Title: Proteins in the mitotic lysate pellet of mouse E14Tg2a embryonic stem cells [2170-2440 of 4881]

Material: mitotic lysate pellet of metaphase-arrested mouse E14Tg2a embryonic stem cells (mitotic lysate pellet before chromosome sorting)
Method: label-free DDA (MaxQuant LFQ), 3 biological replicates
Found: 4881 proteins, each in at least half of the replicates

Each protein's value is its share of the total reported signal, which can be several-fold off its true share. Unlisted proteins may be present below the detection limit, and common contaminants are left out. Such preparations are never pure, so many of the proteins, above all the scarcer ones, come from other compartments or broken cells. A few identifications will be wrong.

rank	gene	name	share (ppm)
2170	Gas2l3	GAS2-like protein 3	33
2171	Ssu72	RNA polymerase II subunit A C-terminal domain phosphatase SSU72	33
2172	Ing5	Inhibitor of growth protein 5	33
2173	Cnot3	CCR4-NOT transcription complex subunit 3	33
2174	Tpm2	Tropomyosin beta chain	33
2175	Rpl37a	Large ribosomal subunit protein eL43	33
2176	Rprd1b	Regulation of nuclear pre-mRNA domain-containing protein 1B	33
2177	Nubp2	Cytosolic Fe-S cluster assembly factor NUBP2	33
2178	Tnpo2	Transportin-2	33
2179	Eri1	3'-5' exoribonuclease 1	33
2180	Chtf18	Chromosome transmission fidelity protein 18 homolog	33
2181	Gdi1	Rab GDP dissociation inhibitor alpha	33
2182	Rrm2	Ribonucleoside-diphosphate reductase subunit M2	33
2183	Sar1a	Small COPII coat GTPase SAR1A	33
2184	Rras2	Ras-related protein R-Ras2	33
2185	Ctr9	RNA polymerase-associated protein CTR9 homolog	33
2186	Sirt1	NAD-dependent protein deacetylase sirtuin-1	33
2187	Zcchc10	Zinc finger CCHC domain-containing protein 10	33
2188	Snap47	Synaptosomal-associated protein 47	33
2189	Sec23ip	SEC23-interacting protein	33
2190	Slc7a3	Cationic amino acid transporter 3	33
2191	Nlrp4f	NACHT, LRR and PYD domains-containing protein 4F	32
2192	Cdc42bpb	Serine/threonine-protein kinase MRCK beta	32
2193	Nr0b1	Nuclear receptor subfamily 0 group B member 1	32
2194	Brd9	Bromodomain-containing protein 9	32
2195	Gpc4	Glypican-4	32
2196	Gsn	Gelsolin	32
2197	Mtmr7	Phosphatidylinositol-3-phosphate phosphatase MTMR7	32
2198	Eif4g3	Eukaryotic translation initiation factor 4 gamma 3	32
2199	Prkar2a	cAMP-dependent protein kinase type II-alpha regulatory subunit	32
2200	Naf1	H/ACA ribonucleoprotein complex non-core subunit NAF1	32
2201	Polr2i	DNA-directed RNA polymerase II subunit RPB9	32
2202	Pola2	DNA polymerase alpha subunit B	32
2203	Nemf	Ribosome quality control complex subunit NEMF	32
2204	Itga5	Integrin alpha-5	32
2205	Ppp1r18	Phostensin	32
2206	Maz	Myc-associated zinc finger protein	32
2207	Mrpl39	Large ribosomal subunit protein mL39	32
2208	Dpy30	Protein dpy-30 homolog	32
2209	Pih1d1	PIH1 domain-containing protein 1	32
2210	Clpp	ATP-dependent Clp protease proteolytic subunit, mitochondrial	32
2211	Mycbp	c-Myc-binding protein	32
2212	Esd	S-formylglutathione hydrolase	32
2213	Ddx49	Probable ATP-dependent RNA helicase DDX49	32
2214	Slc4a7	Sodium bicarbonate cotransporter 3	32
2215	Adnp2	Activity-dependent neuroprotector homeobox protein 2	32
2216	Iqgap2	Ras GTPase-activating-like protein IQGAP2	32
2217	Elp2	Elongator complex protein 2	32
2218	Stag1	Cohesin subunit SA-1	32
2219	Raf1	RAF proto-oncogene serine/threonine-protein kinase	32
2220	Pals1	Protein PALS1	32
2221	Mrpl41	Large ribosomal subunit protein mL41	31
2222	Spdl1	Protein Spindly	31
2223	Acy1	Aminoacylase-1	31
2224	Nfu1	NFU1 iron-sulfur cluster scaffold homolog, mitochondrial	31
2225	Fam3c	Protein FAM3C	31
2226	Vti1b	Vesicle transport through interaction with t-SNAREs homolog 1B	31
2227	Ap1g1	AP-1 complex subunit gamma-1	31
2228	Map4k4	Mitogen-activated protein kinase kinase kinase kinase 4	31
2229	Foxp1	Forkhead box protein P1	31
2230	Acsl1	Long-chain-fatty-acid--CoA ligase 1	31
2231	Pdlim5	PDZ and LIM domain protein 5	31
2232	Lin7c/Lin7a	Protein lin-7 homolog C	31
2233	Rbm4	RNA-binding protein 4	31
2234	Mphosph6	M-phase phosphoprotein 6	31
2235	Gpatch4	G patch domain-containing protein 4	31
2236	Ccn2	CCN family member 2	31
2237	Hdac6	Protein deacetylase HDAC6	31
2238	Nckap1	Nck-associated protein 1	31
2239	Spry4	Protein sprouty homolog 4	31
2240	Mlf2	Myeloid leukemia factor 2	31
2241	Twf2	Twinfilin-2	31
2242	Cd2bp2	CD2 antigen cytoplasmic tail-binding protein 2	31
2243	Timm8a1	Mitochondrial import inner membrane translocase subunit Tim8 A	31
2244	Dvl2	Segment polarity protein dishevelled homolog DVL-2	31
2245	Polr1d	DNA-directed RNA polymerases I and III subunit RPAC2	31
2246	Dmd	Dystrophin	31
2247	Cpne1	Copine-1	31
2248	Usp34	Ubiquitin carboxyl-terminal hydrolase 34	31
2249	Sephs1	Selenide, water dikinase 1	31
2250	Ndufs6	NADH dehydrogenase [ubiquinone] iron-sulfur protein 6, mitochondrial	31
2251	Kat6b	Histone acetyltransferase KAT6B	31
2252	Kdm3b	Lysine-specific demethylase 3B	30
2253	Ubr2	E3 ubiquitin-protein ligase UBR2	30
2254	Mrps35	Small ribosomal subunit protein mS35	30
2255	Ubl4a	Ubiquitin-like protein 4A	30
2256	Stat3	Signal transducer and activator of transcription 3	30
2257	Mtbp	Mdm2-binding protein	30
2258	Mrpl46	Large ribosomal subunit protein mL46	30
2259	Rsu1	Ras suppressor protein 1	30
2260	Fam25a	Protein FAM25A	30
2261	Exosc6	Exosome complex component MTR3	30
2262	Phax	Phosphorylated adapter RNA export protein	30
2263	Cnot10	CCR4-NOT transcription complex subunit 10	30
2264	Glul	Glutamine synthetase	30
2265	Uba3	NEDD8-activating enzyme E1 catalytic subunit	30
2266	Ankle2	Ankyrin repeat and LEM domain-containing protein 2	30
2267	Ap3b1	AP-3 complex subunit beta-1	30
2268	Tmem209	Transmembrane protein 209	30
2269	Ndufa5	NADH dehydrogenase [ubiquinone] 1 alpha subcomplex subunit 5	30
2270	Aco1	Cytoplasmic aconitate hydratase	30
2271	Gaa	Lysosomal alpha-glucosidase	30
2272	Vrk3	Serine/threonine-protein kinase VRK3	30
2273	Maged1	Melanoma-associated antigen D1	30
2274	Pinx1	PIN2/TERF1-interacting telomerase inhibitor 1	30
2275	Bub1	Mitotic checkpoint serine/threonine-protein kinase BUB1	30
2276	Stx3	Syntaxin-3	30
2277	Ifitm2	Interferon-induced transmembrane protein 2	30
2278	Pfkp	ATP-dependent 6-phosphofructokinase, platelet type	30
2279	Cntrob	Centrobin	30
2280	Nkrf	NF-kappa-B-repressing factor	30
2281	Dazap1	DAZ-associated protein 1	30
2282	Ralgapb	Ral GTPase-activating protein subunit beta	30
2283	Mrps5	Small ribosomal subunit protein uS5m	30
2284	Gfpt1	Glutamine--fructose-6-phosphate aminotransferase [isomerizing] 1	30
2285	Smpdl3b	Acid sphingomyelinase-like phosphodiesterase 3b	30
2286	Slmap	Sarcolemmal membrane-associated protein	30
2287	Fkbp5	Peptidyl-prolyl cis-trans isomerase FKBP5	30
2288	Naa35	N-alpha-acetyltransferase 35, NatC auxiliary subunit	29
2289	Mcrs1	Microspherule protein 1	29
2290	Mrps23	Small ribosomal subunit protein mS23	29
2291	Acadl	Long-chain specific acyl-CoA dehydrogenase, mitochondrial	29
2292	Shcbp1	SHC SH2 domain-binding protein 1	29
2293	Brwd3	Bromodomain and WD repeat-containing protein 3	29
2294	Gna13	Guanine nucleotide-binding protein subunit alpha-13	29
2295	Ppp4r2	Serine/threonine-protein phosphatase 4 regulatory subunit 2	29
2296	Gfm2	Ribosome-releasing factor 2, mitochondrial	29
2297	Chtop	Chromatin target of PRMT1 protein	29
2298	Xrcc1	DNA repair protein XRCC1	29
2299	Ercc6l	DNA excision repair protein ERCC-6-like	29
2300	Pald1	Paladin	29
2301	Slc7a5	Large neutral amino acids transporter small subunit 1	29
2302	Gcdh	Glutaryl-CoA dehydrogenase, mitochondrial	29
2303	Anxa4	Annexin A4	29
2304	Cactin	Splicing factor Cactin	29
2305	Mrpl54	Large ribosomal subunit protein mL54	29
2306	Ccdc61	Centrosomal protein CCDC61	29
2307	Knstrn	Small kinetochore-associated protein	29
2308	Zfx	Zinc finger X-chromosomal protein	29
2309	Ythdc1	YTH domain-containing protein 1	29
2310	Rad21	Double-strand-break repair protein rad21 homolog	29
2311	Znf512	Zinc finger protein 512	29
2312	Por	NADPH--cytochrome P450 reductase	29
2313	Map2k1	Dual specificity mitogen-activated protein kinase kinase 1	29
2314	Hint2	Adenosine 5'-monophosphoramidase HINT2	29
2315	Sms	Spermine synthase	29
2316	Maoa	Amine oxidase [flavin-containing] A	29
2317	Cttnbp2nl	CTTNBP2 N-terminal-like protein	29
2318	Gprc5a	Retinoic acid-induced protein 3	29
2319	Timm9	Mitochondrial import inner membrane translocase subunit Tim9	29
2320	Ociad1	OCIA domain-containing protein 1	29
2321	Polr2j	DNA-directed RNA polymerase II subunit RPB11	29
2322	Ptpn23	Tyrosine-protein phosphatase non-receptor type 23	29
2323	Cpt2	Carnitine O-palmitoyltransferase 2, mitochondrial	29
2324	Ssr3	Translocon-associated protein subunit gamma	29
2325	Mpst	3-mercaptopyruvate sulfurtransferase	29
2326	Tm9sf3	Transmembrane 9 superfamily member 3	29
2327	Ccdc47	PAT complex subunit CCDC47	29
2328	Pgrmc1	Membrane-associated progesterone receptor component 1	29
2329	Pnkp	Bifunctional polynucleotide phosphatase/kinase	29
2330	Trmt1	tRNA (guanine(26)-N(2))-dimethyltransferase	29
2331	Cdca5	Sororin	29
2332	Nefh	Neurofilament heavy polypeptide	29
2333	Psme3ip1	PSME3-interacting protein	29
2334	Ppp1r8	Nuclear inhibitor of protein phosphatase 1	28
2335	Atl3	Atlastin-3	28
2336	Trip6	Thyroid receptor-interacting protein 6	28
2337	Ccn1	CCN family member 1	28
2338	Pex6	Peroxisomal ATPase PEX6	28
2339	Cecr2	Chromatin remodeling regulator CECR2	28
2340	Czib	CXXC motif containing zinc binding protein	28
2341	Jpt1	Jupiter microtubule associated homolog 1	28
2342	Hacd2	Very-long-chain (3R)-3-hydroxyacyl-CoA dehydratase 2	28
2343	Prxl2a	Peroxiredoxin-like 2A	28
2344	Polr3b	DNA-directed RNA polymerase III subunit RPC2	28
2345	Ppp4r1	Serine/threonine-protein phosphatase 4 regulatory subunit 1	28
2346	Cks2	Cyclin-dependent kinases regulatory subunit 2	28
2347	Nosip	Nitric oxide synthase-interacting protein	28
2348	Sptlc2	Serine palmitoyltransferase 2	28
2349	Ncoa5	Nuclear receptor coactivator 5	28
2350	Mad2l1	Mitotic spindle assembly checkpoint protein MAD2A	28
2351	Wwc2	Protein WWC2	28
2352	Mapk14	Mitogen-activated protein kinase 14	28
2353	Lss	Lanosterol synthase	28
2354	Aldh9a1	4-trimethylaminobutyraldehyde dehydrogenase	28
2355	Rala	Ras-related protein Ral-A	28
2356	Xpot	Exportin-T	28
2357	P3h1	Prolyl 3-hydroxylase 1	28
2358	Agpat4	1-acyl-sn-glycerol-3-phosphate acyltransferase delta	28
2359	Piezo1	Piezo-type mechanosensitive ion channel component 1	28
2360	Aip	AH receptor-interacting protein	27
2361	Ptpn6	Tyrosine-protein phosphatase non-receptor type 6	27
2362	Qdpr	Dihydropteridine reductase	27
2363	Rab18	Ras-related protein Rab-18	27
2364	Mrpl23	Large ribosomal subunit protein uL23m	27
2365	Dgcr8	Microprocessor complex subunit DGCR8	27
2366	Vps26a	Vacuolar protein sorting-associated protein 26A	27
2367	Nup188	Nucleoporin NUP188	27
2368	Wdr55	WD repeat-containing protein 55	27
2369	Rbm7	RNA-binding protein 7	27
2370	Crip1	Cysteine-rich protein 1	27
2371	Nmral1	NmrA-like family domain-containing protein 1	27
2372	Zc3h13	Zinc finger CCCH domain-containing protein 13	27
2373	Nras	GTPase NRas	27
2374	Nle1	Notchless protein homolog 1	27
2375	Tent4b	Terminal nucleotidyltransferase 4B	27
2376	Pex1	Peroxisomal ATPase PEX1	27
2377	Smyd5	Protein-lysine N-trimethyltransferase SMYD5	27
2378	Mms19	MMS19 nucleotide excision repair protein homolog	27
2379	Sun2	SUN domain-containing protein 2	27
2380	Specc1	Cytospin-B	27
2381	Impa2	Inositol monophosphatase 2	27
2382	Fam193a	Protein FAM193A	27
2383	Isg20l2	Interferon-stimulated 20 kDa exonuclease-like 2	27
2384	Sdf2	Stromal cell-derived factor 2	27
2385	Anapc1	Anaphase-promoting complex subunit 1	27
2386	Golga2	Golgin subfamily A member 2	27
2387	Igbp1	Immunoglobulin-binding protein 1	27
2388	Carhsp1	Calcium-regulated heat stable protein 1	27
2389	Hibadh	3-hydroxyisobutyrate dehydrogenase, mitochondrial	27
2390	Ncbp2	Nuclear cap-binding protein subunit 2	27
2391	Arhgef7	Rho guanine nucleotide exchange factor 7	27
2392	Mios	GATOR2 complex protein MIOS	27
2393	Seh1l	Nucleoporin SEH1	27
2394	Cpsf7	Cleavage and polyadenylation specificity factor subunit 7	27
2395	Gtpbp10	GTP-binding protein 10	27
2396	Ubqln4	Ubiquilin-4	27
2397	Tomm22	Mitochondrial import receptor subunit TOM22 homolog	27
2398	Crmp1	Dihydropyrimidinase-related protein 1	27
2399	Mtor	Serine/threonine-protein kinase mTOR	26
2400	Znf518b	Zinc finger protein 518B	26
2401	Dcp2	m7GpppN-mRNA hydrolase	26
2402	Cisd2	CDGSH iron-sulfur domain-containing protein 2	26
2403	Lsm6	U6 snRNA-associated Sm-like protein LSm6	26
2404	Trrap	Transformation/transcription domain-associated protein	26
2405	Vps25	Vacuolar protein-sorting-associated protein 25	26
2406	Nudcd3	NudC domain-containing protein 3	26
2407	Mia3	Transport and Golgi organization protein 1 homolog	26
2408	Znf296	Zinc finger protein 296	26
2409	Cdc16	Cell division cycle protein 16 homolog	26
2410	Tbc1d15	TBC1 domain family member 15	26
2411	Gcsh	Glycine cleavage system H protein, mitochondrial	26
2412	Creld2	Protein disulfide isomerase Creld2	26
2413	Washc4	WASH complex subunit 4	26
2414	Ppic	Peptidyl-prolyl cis-trans isomerase C	26
2415	Tprn	Taperin	26
2416	Ddx4	ATP-dependent RNA helicase DDX4	26
2417	Anapc5	Anaphase-promoting complex subunit 5	26
2418	Aplp2	Amyloid beta precursor like protein 2	26
2419	Impa1	Inositol monophosphatase 1	26
2420	Ccar2	Cell cycle and apoptosis regulator protein 2	26
2421	Pak1ip1	p21-activated protein kinase-interacting protein 1	26
2422	Isy1	Pre-mRNA-splicing factor ISY1 homolog	26
2423	Mycbp2	E3 ubiquitin-protein ligase MYCBP2	26
2424	Ubn2	Ubinuclein-2	26
2425	Srpra	Signal recognition particle receptor subunit alpha	26
2426	Hook1	Protein Hook homolog 1	26
2427	Mtap	S-methyl-5'-thioadenosine phosphorylase	26
2428	Ncoa3	Nuclear receptor coactivator 3	26
2429	Nup35	Nucleoporin NUP35	26
2430	Tle4/Tle1	Transducin-like enhancer protein 4	26
2431	Gapvd1	GTPase-activating protein and VPS9 domain-containing protein 1	26
2432	Cox7a2	Cytochrome c oxidase subunit 7A2, mitochondrial	25
2433	Slc16a3	Monocarboxylate transporter 4	25
2434	Oxct1	Succinyl-CoA:3-ketoacid coenzyme A transferase 1, mitochondrial	25
2435	Ubp1	Upstream-binding protein 1	25
2436	Slk	STE20-like serine/threonine-protein kinase	25
2437	Mrpl4	Large ribosomal subunit protein uL4m	25
2438	Urod	Uroporphyrinogen decarboxylase	25
2439	Hbs1l	HBS1-like protein	25
2440	Sde2	Splicing regulator SDE2	25